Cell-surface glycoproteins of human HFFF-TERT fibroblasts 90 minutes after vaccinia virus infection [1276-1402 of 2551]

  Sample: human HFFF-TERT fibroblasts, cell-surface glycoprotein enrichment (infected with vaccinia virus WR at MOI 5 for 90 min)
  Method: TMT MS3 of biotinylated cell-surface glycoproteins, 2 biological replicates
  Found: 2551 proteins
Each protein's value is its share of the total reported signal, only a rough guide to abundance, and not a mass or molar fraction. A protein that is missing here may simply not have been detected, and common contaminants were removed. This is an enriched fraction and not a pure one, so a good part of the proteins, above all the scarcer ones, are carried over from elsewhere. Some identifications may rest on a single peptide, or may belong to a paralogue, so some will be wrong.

{"gene": "SCUBE3", "protein_id": "Q8IX30", "description": "Signal peptide, CUB and EGF-like domain-containing protein 3", "organism": "Homo sapiens", "abundance (ppm)": 44, "usual_location": "secreted and cell surface"}
{"gene": "ARPC3", "protein_id": "O15145", "description": "Actin-related protein 2/3 complex subunit 3", "organism": "Homo sapiens", "abundance (ppm)": 44, "usual_location": "cytoplasm and cytoskeleton"}
{"gene": "EIF6", "protein_id": "P56537", "description": "Eukaryotic translation initiation factor 6", "organism": "Homo sapiens", "abundance (ppm)": 44, "usual_location": "cytoplasm and nucleus"}
{"gene": "LGR4", "protein_id": "Q9BXB1", "description": "Leucine-rich repeat-containing G-protein coupled receptor 4", "organism": "Homo sapiens", "abundance (ppm)": 44, "usual_location": "cell membrane"}
{"gene": "CPSF1", "protein_id": "Q10570", "description": "Cleavage and polyadenylation specificity factor subunit 1", "organism": "Homo sapiens", "abundance (ppm)": 44, "usual_location": "nucleus and nucleoplasm"}
{"gene": "PCDHGB7", "protein_id": "Q9Y5F8", "description": "Protocadherin gamma-B7", "organism": "Homo sapiens", "abundance (ppm)": 44, "usual_location": "cell membrane"}
{"gene": "PAPSS2", "protein_id": "O95340", "description": "Bifunctional 3'-phosphoadenosine 5'-phosphosulfate synthase 2", "organism": "Homo sapiens", "abundance (ppm)": 44, "usual_location": ""}
{"gene": "VDAC1", "protein_id": "P21796", "description": "Non-selective voltage-gated ion channel VDAC1", "organism": "Homo sapiens", "abundance (ppm)": 44, "usual_location": "mitochondrion and cell membrane"}
{"gene": "MUC1", "protein_id": "P15941", "description": "Mucin-1", "organism": "Homo sapiens", "abundance (ppm)": 44, "usual_location": "apical cell membrane and secreted"}
{"gene": "PRDX2", "protein_id": "P32119", "description": "Peroxiredoxin-2", "organism": "Homo sapiens", "abundance (ppm)": 44, "usual_location": "cytoplasm"}
{"gene": "SCAMP2", "protein_id": "O15127", "description": "Secretory carrier-associated membrane protein 2", "organism": "Homo sapiens", "abundance (ppm)": 44, "usual_location": "Golgi and recycling endosome membrane"}
{"gene": "S100A8", "protein_id": "P05109", "description": "Protein S100-A8", "organism": "Homo sapiens", "abundance (ppm)": 44, "usual_location": "secreted and cytoplasm"}
{"gene": "ATP8B2", "protein_id": "P98198", "description": "Phospholipid-transporting ATPase ID", "organism": "Homo sapiens", "abundance (ppm)": 44, "usual_location": "cell membrane and endoplasmic reticulum"}
{"gene": "SEPTIN8", "protein_id": "Q92599", "description": "Septin-8", "organism": "Homo sapiens", "abundance (ppm)": 44, "usual_location": "cytoplasm and cytoskeleton"}
{"gene": "RAB3D", "protein_id": "O95716", "description": "Ras-related protein Rab-3D", "organism": "Homo sapiens", "abundance (ppm)": 44, "usual_location": "cell membrane"}
{"gene": "RAB5B", "protein_id": "P61020", "description": "Ras-related protein Rab-5B", "organism": "Homo sapiens", "abundance (ppm)": 44, "usual_location": "cell membrane and early endosome membrane"}
{"gene": "GORASP2", "protein_id": "Q9H8Y8", "description": "Golgi reassembly-stacking protein 2", "organism": "Homo sapiens", "abundance (ppm)": 44, "usual_location": "Golgi and endoplasmic reticulum"}
{"gene": "IARS2", "protein_id": "Q9NSE4", "description": "Isoleucine--tRNA ligase, mitochondrial", "organism": "Homo sapiens", "abundance (ppm)": 43, "usual_location": "mitochondrion"}
{"gene": "OSBPL1A", "protein_id": "Q9BXW6", "description": "Oxysterol-binding protein-related protein 1", "organism": "Homo sapiens", "abundance (ppm)": 43, "usual_location": "late endosome"}
{"gene": "MGRN1", "protein_id": "O60291", "description": "E3 ubiquitin-protein ligase MGRN1", "organism": "Homo sapiens", "abundance (ppm)": 43, "usual_location": "early endosome and cytoplasm"}
{"gene": "SLC22A17", "protein_id": "Q8WUG5", "description": "Solute carrier family 22 member 17", "organism": "Homo sapiens", "abundance (ppm)": 43, "usual_location": "cell membrane and vacuole"}
{"gene": "ECHS1", "protein_id": "P30084", "description": "Enoyl-CoA hydratase, mitochondrial", "organism": "Homo sapiens", "abundance (ppm)": 43, "usual_location": "mitochondrion"}
{"gene": "TMEM9", "protein_id": "Q9P0T7", "description": "Proton-transporting V-type ATPase complex assembly regulator TMEM9", "organism": "Homo sapiens", "abundance (ppm)": 43, "usual_location": "lysosome and late endosome membrane"}
{"gene": "PTK2B", "protein_id": "Q14289", "description": "Protein-tyrosine kinase 2-beta", "organism": "Homo sapiens", "abundance (ppm)": 43, "usual_location": "cytoplasm and perinuclear region"}
{"gene": "PLCD1", "protein_id": "P51178", "description": "1-phosphatidylinositol 4,5-bisphosphate phosphodiesterase delta-1", "organism": "Homo sapiens", "abundance (ppm)": 43, "usual_location": ""}
{"gene": "TGFBI", "protein_id": "Q15582", "description": "Transforming growth factor-beta-induced protein ig-h3", "organism": "Homo sapiens", "abundance (ppm)": 43, "usual_location": "secreted and extracellular space"}
{"gene": "ACSL4", "protein_id": "O60488", "description": "Long-chain-fatty-acid--CoA ligase 4", "organism": "Homo sapiens", "abundance (ppm)": 43, "usual_location": "mitochondrion and peroxisome"}
{"gene": "COL11A1", "protein_id": "P12107", "description": "Collagen alpha-1(XI) chain", "organism": "Homo sapiens", "abundance (ppm)": 43, "usual_location": "secreted and extracellular space"}
{"gene": "KCNK2", "protein_id": "O95069", "description": "Potassium channel subfamily K member 2", "organism": "Homo sapiens", "abundance (ppm)": 43, "usual_location": "cell membrane and endoplasmic reticulum"}
{"gene": "GET3", "protein_id": "O43681", "description": "ATPase GET3", "organism": "Homo sapiens", "abundance (ppm)": 43, "usual_location": "cytoplasm and endoplasmic reticulum"}
{"gene": "ACAT2", "protein_id": "Q9BWD1", "description": "Acetyl-CoA acetyltransferase, cytosolic", "organism": "Homo sapiens", "abundance (ppm)": 43, "usual_location": "cytoplasm and cytosol"}
{"gene": "DLD", "protein_id": "P09622", "description": "Dihydrolipoyl dehydrogenase, mitochondrial", "organism": "Homo sapiens", "abundance (ppm)": 43, "usual_location": "mitochondrion and nucleus"}
{"gene": "DKK3", "protein_id": "Q9UBP4", "description": "Dickkopf-related protein 3", "organism": "Homo sapiens", "abundance (ppm)": 43, "usual_location": "secreted"}
{"gene": "GMPS", "protein_id": "P49915", "description": "GMP synthase [glutamine-hydrolyzing]", "organism": "Homo sapiens", "abundance (ppm)": 43, "usual_location": "cytoplasm and cytosol"}
{"gene": "ATP10D", "protein_id": "Q9P241", "description": "Phospholipid-transporting ATPase VD", "organism": "Homo sapiens", "abundance (ppm)": 43, "usual_location": "cell membrane and endoplasmic reticulum"}
{"gene": "SMAD2", "protein_id": "Q15796", "description": "Mothers against decapentaplegic homolog 2", "organism": "Homo sapiens", "abundance (ppm)": 42, "usual_location": "cytoplasm and nucleus"}
{"gene": "ELMOD2", "protein_id": "Q8IZ81", "description": "ELMO domain-containing protein 2", "organism": "Homo sapiens", "abundance (ppm)": 42, "usual_location": ""}
{"gene": "EMD", "protein_id": "P50402", "description": "Emerin", "organism": "Homo sapiens", "abundance (ppm)": 42, "usual_location": "nucleus"}
{"gene": "CLASP1", "protein_id": "Q7Z460", "description": "CLIP-associating protein 1", "organism": "Homo sapiens", "abundance (ppm)": 42, "usual_location": "cytoplasm and cytoskeleton"}
{"gene": "H1-5", "protein_id": "P16401", "description": "Histone H1.5", "organism": "Homo sapiens", "abundance (ppm)": 42, "usual_location": "nucleus and chromosome"}
{"gene": "SP100", "protein_id": "P23497", "description": "Nuclear autoantigen Sp-100", "organism": "Homo sapiens", "abundance (ppm)": 42, "usual_location": "nucleus and pml body"}
{"gene": "COL4A5", "protein_id": "P29400", "description": "Collagen alpha-5(IV) chain", "organism": "Homo sapiens", "abundance (ppm)": 42, "usual_location": "secreted and extracellular space"}
{"gene": "JAM2", "protein_id": "P57087", "description": "Junctional adhesion molecule B", "organism": "Homo sapiens", "abundance (ppm)": 42, "usual_location": "cell membrane and cell junction"}
{"gene": "RPL19", "protein_id": "P84098", "description": "Large ribosomal subunit protein eL19", "organism": "Homo sapiens", "abundance (ppm)": 42, "usual_location": "cytoplasm"}
{"gene": "PRAF2", "protein_id": "O60831", "description": "PRA1 family protein 2", "organism": "Homo sapiens", "abundance (ppm)": 42, "usual_location": "endosome membrane"}
{"gene": "ERBIN", "protein_id": "Q96RT1", "description": "Erbin", "organism": "Homo sapiens", "abundance (ppm)": 42, "usual_location": "cell junction and hemidesmosome"}
{"gene": "PGRMC2", "protein_id": "O15173", "description": "Membrane-associated progesterone receptor component 2", "organism": "Homo sapiens", "abundance (ppm)": 41, "usual_location": "membrane and nucleus"}
{"gene": "GPR39", "protein_id": "O43194", "description": "G-protein coupled receptor 39", "organism": "Homo sapiens", "abundance (ppm)": 41, "usual_location": "cell membrane"}
{"gene": "TACR1", "protein_id": "P25103", "description": "Substance-P receptor", "organism": "Homo sapiens", "abundance (ppm)": 41, "usual_location": "cell membrane"}
{"gene": "OPG039", "protein_id": "P04297", "description": "Interferon antagonist OPG040", "organism": "Vaccinia virus", "abundance (ppm)": 41, "usual_location": "host cytoplasm and host nucleus"}
{"gene": "TM9SF2", "protein_id": "Q99805", "description": "Transmembrane 9 superfamily member 2", "organism": "Homo sapiens", "abundance (ppm)": 41, "usual_location": "endosome membrane and Golgi"}
{"gene": "ILVBL", "protein_id": "A1L0T0", "description": "2-hydroxyacyl-CoA lyase 2", "organism": "Homo sapiens", "abundance (ppm)": 41, "usual_location": "endoplasmic reticulum"}
{"gene": "MXRA7", "protein_id": "P84157", "description": "Matrix-remodeling-associated protein 7", "organism": "Homo sapiens", "abundance (ppm)": 41, "usual_location": "membrane"}
{"gene": "RASA1", "protein_id": "P20936", "description": "Ras GTPase-activating protein 1", "organism": "Homo sapiens", "abundance (ppm)": 41, "usual_location": "cytoplasm"}
{"gene": "C11orf24", "protein_id": "Q96F05", "description": "Uncharacterized protein C11orf24", "organism": "Homo sapiens", "abundance (ppm)": 41, "usual_location": "cell membrane and Golgi"}
{"gene": "FH", "protein_id": "P07954", "description": "Fumarate hydratase, mitochondrial", "organism": "Homo sapiens", "abundance (ppm)": 41, "usual_location": "mitochondrion and cytoplasm"}
{"gene": "RRAS", "protein_id": "P10301", "description": "Ras-related protein R-Ras", "organism": "Homo sapiens", "abundance (ppm)": 41, "usual_location": "cell membrane"}
{"gene": "TMEM184B", "protein_id": "Q9Y519", "description": "Transmembrane protein 184B", "organism": "Homo sapiens", "abundance (ppm)": 40, "usual_location": "membrane"}
{"gene": "SLC35B2", "protein_id": "Q8TB61", "description": "Adenosine 3'-phospho 5'-phosphosulfate transporter 1", "organism": "Homo sapiens", "abundance (ppm)": 40, "usual_location": "Golgi"}
{"gene": "SCAF11", "protein_id": "Q99590", "description": "Protein SCAF11", "organism": "Homo sapiens", "abundance (ppm)": 40, "usual_location": "nucleus"}
{"gene": "ACO2", "protein_id": "Q99798", "description": "Aconitate hydratase, mitochondrial", "organism": "Homo sapiens", "abundance (ppm)": 40, "usual_location": "mitochondrion"}
{"gene": "HARS1", "protein_id": "P12081", "description": "Histidine--tRNA ligase, cytoplasmic", "organism": "Homo sapiens", "abundance (ppm)": 40, "usual_location": "cytoplasm"}
{"gene": "ZDHHC20", "protein_id": "Q5W0Z9", "description": "Palmitoyltransferase ZDHHC20", "organism": "Homo sapiens", "abundance (ppm)": 40, "usual_location": "Golgi and cell membrane"}
{"gene": "TRAM1", "protein_id": "Q15629", "description": "Translocating chain-associated membrane protein 1", "organism": "Homo sapiens", "abundance (ppm)": 40, "usual_location": "endoplasmic reticulum"}
{"gene": "CLDN11", "protein_id": "O75508", "description": "Claudin-11", "organism": "Homo sapiens", "abundance (ppm)": 40, "usual_location": "cell junction and tight junction"}
{"gene": "GNB1", "protein_id": "P62873", "description": "Guanine nucleotide-binding protein G(I)/G(S)/G(T) subunit beta-1", "organism": "Homo sapiens", "abundance (ppm)": 40, "usual_location": ""}
{"gene": "CNNM1", "protein_id": "Q9NRU3", "description": "Metal transporter CNNM1", "organism": "Homo sapiens", "abundance (ppm)": 40, "usual_location": "cell membrane"}
{"gene": "SH3GLB1", "protein_id": "Q9Y371", "description": "Endophilin-B1", "organism": "Homo sapiens", "abundance (ppm)": 40, "usual_location": "cytoplasm and Golgi"}
{"gene": "MT1E", "protein_id": "P04732", "description": "Metallothionein-1E", "organism": "Homo sapiens", "abundance (ppm)": 40, "usual_location": ""}
{"gene": "ABCA2", "protein_id": "Q9BZC7", "description": "ATP-binding cassette sub-family A member 2", "organism": "Homo sapiens", "abundance (ppm)": 40, "usual_location": "endosome membrane and lysosome"}
{"gene": "SFXN1", "protein_id": "Q9H9B4", "description": "Sideroflexin-1", "organism": "Homo sapiens", "abundance (ppm)": 40, "usual_location": "mitochondrion"}
{"gene": "EXOC4", "protein_id": "Q96A65", "description": "Exocyst complex component 4", "organism": "Homo sapiens", "abundance (ppm)": 40, "usual_location": "midbody and midbody ring"}
{"gene": "SRPRA", "protein_id": "P08240", "description": "Signal recognition particle receptor subunit alpha", "organism": "Homo sapiens", "abundance (ppm)": 40, "usual_location": "endoplasmic reticulum"}
{"gene": "MDH1", "protein_id": "P40925", "description": "Malate dehydrogenase, cytoplasmic", "organism": "Homo sapiens", "abundance (ppm)": 40, "usual_location": "cytoplasm and cytosol"}
{"gene": "NDRG1", "protein_id": "Q92597", "description": "Protein NDRG1", "organism": "Homo sapiens", "abundance (ppm)": 40, "usual_location": "cytoplasm and cytosol"}
{"gene": "DPP10", "protein_id": "Q8N608", "description": "Inactive dipeptidyl peptidase 10", "organism": "Homo sapiens", "abundance (ppm)": 40, "usual_location": "cell membrane"}
{"gene": "PROS1", "protein_id": "P07225", "description": "Vitamin K-dependent protein S", "organism": "Homo sapiens", "abundance (ppm)": 39, "usual_location": "secreted"}
{"gene": "FLT3LG", "protein_id": "P49771", "description": "Fms-related tyrosine kinase 3 ligand", "organism": "Homo sapiens", "abundance (ppm)": 39, "usual_location": "cell membrane and secreted"}
{"gene": "TOLLIP", "protein_id": "Q9H0E2", "description": "Toll-interacting protein", "organism": "Homo sapiens", "abundance (ppm)": 39, "usual_location": "cytoplasm and endosome"}
{"gene": "LAMA4", "protein_id": "Q16363", "description": "Laminin subunit alpha-4", "organism": "Homo sapiens", "abundance (ppm)": 39, "usual_location": "secreted and extracellular space"}
{"gene": "ERGIC3", "protein_id": "Q9Y282", "description": "Endoplasmic reticulum-Golgi intermediate compartment protein 3", "organism": "Homo sapiens", "abundance (ppm)": 39, "usual_location": "endoplasmic reticulum and Golgi"}
{"gene": "RAB10", "protein_id": "P61026", "description": "Ras-related protein Rab-10", "organism": "Homo sapiens", "abundance (ppm)": 39, "usual_location": "cytoplasmic vesicle membrane and Golgi"}
{"gene": "SBDS", "protein_id": "Q9Y3A5", "description": "Ribosome maturation protein SBDS", "organism": "Homo sapiens", "abundance (ppm)": 39, "usual_location": "cytoplasm and nucleus"}
{"gene": "ROCK2", "protein_id": "O75116", "description": "Rho-associated protein kinase 2", "organism": "Homo sapiens", "abundance (ppm)": 39, "usual_location": "cytoplasm and cell membrane"}
{"gene": "RPS23", "protein_id": "P62266", "description": "Small ribosomal subunit protein uS12", "organism": "Homo sapiens", "abundance (ppm)": 39, "usual_location": "cytoplasm and cytosol"}
{"gene": "B4GALT4", "protein_id": "O60513", "description": "Beta-1,4-galactosyltransferase 4", "organism": "Homo sapiens", "abundance (ppm)": 39, "usual_location": "Golgi and secreted"}
{"gene": "STAT3", "protein_id": "P40763", "description": "Signal transducer and activator of transcription 3", "organism": "Homo sapiens", "abundance (ppm)": 39, "usual_location": "cytoplasm and nucleus"}
{"gene": "GLMP", "protein_id": "Q8WWB7", "description": "Glycosylated lysosomal membrane protein", "organism": "Homo sapiens", "abundance (ppm)": 39, "usual_location": "lysosome"}
{"gene": "SLC25A22", "protein_id": "Q9H936", "description": "Mitochondrial glutamate carrier 1", "organism": "Homo sapiens", "abundance (ppm)": 39, "usual_location": "mitochondrion"}
{"gene": "IVL", "protein_id": "P07476", "description": "Involucrin", "organism": "Homo sapiens", "abundance (ppm)": 39, "usual_location": "cytoplasm"}
{"gene": "PLAA", "protein_id": "Q9Y263", "description": "Phospholipase A-2-activating protein", "organism": "Homo sapiens", "abundance (ppm)": 39, "usual_location": "nucleus and cytoplasm"}
{"gene": "PSMD1", "protein_id": "Q99460", "description": "26S proteasome non-ATPase regulatory subunit 1", "organism": "Homo sapiens", "abundance (ppm)": 38, "usual_location": ""}
{"gene": "SLC38A10", "protein_id": "Q9HBR0", "description": "Solute carrier family 38 member 10", "organism": "Homo sapiens", "abundance (ppm)": 38, "usual_location": "membrane"}
{"gene": "OLA1", "protein_id": "Q9NTK5", "description": "Obg-like ATPase 1", "organism": "Homo sapiens", "abundance (ppm)": 38, "usual_location": "cytoplasm and nucleus"}
{"gene": "PLSCR1", "protein_id": "O15162", "description": "Phospholipid scramblase 1", "organism": "Homo sapiens", "abundance (ppm)": 38, "usual_location": "cell membrane and nucleus"}
{"gene": "SNX5", "protein_id": "Q9Y5X3", "description": "Sorting nexin-5", "organism": "Homo sapiens", "abundance (ppm)": 38, "usual_location": "endosome and early endosome"}
{"gene": "MCM4", "protein_id": "P33991", "description": "DNA replication licensing factor MCM4", "organism": "Homo sapiens", "abundance (ppm)": 38, "usual_location": "nucleus and chromosome"}
{"gene": "RTN3", "protein_id": "O95197", "description": "Reticulon-3", "organism": "Homo sapiens", "abundance (ppm)": 38, "usual_location": "endoplasmic reticulum and Golgi"}
{"gene": "SRI", "protein_id": "P30626", "description": "Sorcin", "organism": "Homo sapiens", "abundance (ppm)": 38, "usual_location": "cytoplasm and sarcoplasmic reticulum membrane"}
{"gene": "STOM", "protein_id": "P27105", "description": "Stomatin", "organism": "Homo sapiens", "abundance (ppm)": 38, "usual_location": "cell membrane and cytoplasm"}
{"gene": "BRD4", "protein_id": "O60885", "description": "Bromodomain-containing protein 4", "organism": "Homo sapiens", "abundance (ppm)": 38, "usual_location": "nucleus and chromosome"}
{"gene": "SSR3", "protein_id": "Q9UNL2", "description": "Translocon-associated protein subunit gamma", "organism": "Homo sapiens", "abundance (ppm)": 38, "usual_location": "endoplasmic reticulum"}
{"gene": "RASA2", "protein_id": "Q15283", "description": "Ras GTPase-activating protein 2", "organism": "Homo sapiens", "abundance (ppm)": 38, "usual_location": "cytoplasm and perinuclear region"}
{"gene": "TRIM29", "protein_id": "Q14134", "description": "Tripartite motif-containing protein 29", "organism": "Homo sapiens", "abundance (ppm)": 38, "usual_location": "cytoplasm and lysosome"}
{"gene": "LYSMD3", "protein_id": "Q7Z3D4", "description": "LysM and putative peptidoglycan-binding domain-containing protein 3", "organism": "Homo sapiens", "abundance (ppm)": 38, "usual_location": "cell membrane and Golgi"}
{"gene": "ADRB2", "protein_id": "P07550", "description": "Beta-2 adrenergic receptor", "organism": "Homo sapiens", "abundance (ppm)": 38, "usual_location": "cell membrane and early endosome"}
{"gene": "SPTBN4", "protein_id": "Q9H254", "description": "Spectrin beta chain, non-erythrocytic 4", "organism": "Homo sapiens", "abundance (ppm)": 38, "usual_location": "cytoplasm and cytoskeleton"}
{"gene": "PIK3IP1", "protein_id": "Q96FE7", "description": "Phosphoinositide-3-kinase-interacting protein 1", "organism": "Homo sapiens", "abundance (ppm)": 38, "usual_location": "cell membrane"}
{"gene": "RAB1B", "protein_id": "Q9H0U4", "description": "Ras-related protein Rab-1B", "organism": "Homo sapiens", "abundance (ppm)": 37, "usual_location": "cytoplasm and membrane"}
{"gene": "USP9X", "protein_id": "Q93008", "description": "Ubiquitin carboxyl-terminal hydrolase 9X", "organism": "Homo sapiens", "abundance (ppm)": 37, "usual_location": "cytoplasm and cytosol"}
{"gene": "SMAP", "protein_id": "O00193", "description": "Small acidic protein", "organism": "Homo sapiens", "abundance (ppm)": 37, "usual_location": ""}
{"gene": "ECM1", "protein_id": "Q16610", "description": "Extracellular matrix protein 1", "organism": "Homo sapiens", "abundance (ppm)": 37, "usual_location": "secreted and extracellular space"}
{"gene": "RPS3A", "protein_id": "P61247", "description": "Small ribosomal subunit protein eS1", "organism": "Homo sapiens", "abundance (ppm)": 37, "usual_location": "cytoplasm and nucleus"}
{"gene": "MAN2A1", "protein_id": "Q16706", "description": "Alpha-mannosidase 2", "organism": "Homo sapiens", "abundance (ppm)": 37, "usual_location": "Golgi"}
{"gene": "GDI2", "protein_id": "P50395", "description": "Rab GDP dissociation inhibitor beta", "organism": "Homo sapiens", "abundance (ppm)": 37, "usual_location": "cytoplasm and membrane"}
{"gene": "SLC25A10", "protein_id": "Q9UBX3", "description": "Mitochondrial dicarboxylate carrier", "organism": "Homo sapiens", "abundance (ppm)": 37, "usual_location": "mitochondrion"}
{"gene": "CD14", "protein_id": "P08571", "description": "Monocyte differentiation antigen CD14", "organism": "Homo sapiens", "abundance (ppm)": 37, "usual_location": "cell membrane and secreted"}
{"gene": "PGLS", "protein_id": "O95336", "description": "6-phosphogluconolactonase", "organism": "Homo sapiens", "abundance (ppm)": 37, "usual_location": "cytoplasm"}
{"gene": "EIF2B3", "protein_id": "Q9NR50", "description": "Translation initiation factor eIF2B subunit gamma", "organism": "Homo sapiens", "abundance (ppm)": 37, "usual_location": "cytoplasm and cytosol"}
{"gene": "RAB5A", "protein_id": "P20339", "description": "Ras-related protein Rab-5A", "organism": "Homo sapiens", "abundance (ppm)": 37, "usual_location": "cell membrane and early endosome membrane"}
{"gene": "ARL3", "protein_id": "P36405", "description": "ADP-ribosylation factor-like protein 3", "organism": "Homo sapiens", "abundance (ppm)": 37, "usual_location": "Golgi and cytoplasm"}
{"gene": "AP3D1", "protein_id": "O14617", "description": "AP-3 complex subunit delta-1", "organism": "Homo sapiens", "abundance (ppm)": 37, "usual_location": "cytoplasm and Golgi"}
{"gene": "MAP2K3", "protein_id": "P46734", "description": "Dual specificity mitogen-activated protein kinase kinase 3", "organism": "Homo sapiens", "abundance (ppm)": 37, "usual_location": ""}
{"gene": "NPR1", "protein_id": "P16066", "description": "Atrial natriuretic peptide receptor 1", "organism": "Homo sapiens", "abundance (ppm)": 37, "usual_location": "membrane"}
{"gene": "TVP23C", "protein_id": "Q96ET8", "description": "Golgi apparatus membrane protein TVP23 homolog C", "organism": "Homo sapiens", "abundance (ppm)": 36, "usual_location": "membrane"}
{"gene": "WASHC4", "protein_id": "Q2M389", "description": "WASH complex subunit 4", "organism": "Homo sapiens", "abundance (ppm)": 36, "usual_location": "early endosome"}
{"gene": "DNAH2", "protein_id": "Q9P225", "description": "Dynein axonemal heavy chain 2", "organism": "Homo sapiens", "abundance (ppm)": 36, "usual_location": "cytoplasm and cytoskeleton"}